Streptomyces coelicolor Sporulation protein (SCO0247)

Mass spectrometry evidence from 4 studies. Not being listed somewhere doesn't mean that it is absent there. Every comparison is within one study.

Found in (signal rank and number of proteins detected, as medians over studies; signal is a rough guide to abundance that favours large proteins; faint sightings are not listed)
- cultured cells — no. 420 of 1900 (4 studies, 150 to 1400)

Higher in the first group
- strain 2H1I vs wild type [Streptomyces coelicolor colonies grown on SFM agar]: 3.3× (n=3)

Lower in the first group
- 65 h vs 33 h after inoculation (after vs before phosphate depletion) [mycelium of Streptomyces coelicolor M1152 from batch fermentations]: 1.7× (n=3)
- strain 2H1A vs wild type [Streptomyces coelicolor colonies grown on SFM agar]: 4.1× (n=3)
- strain 8H1B vs wild type [Streptomyces coelicolor colonies grown on SFM agar]: 1.9× (n=3)
- strain 9H1B vs wild type [Streptomyces coelicolor colonies grown on SFM agar]: 4.8× (n=3)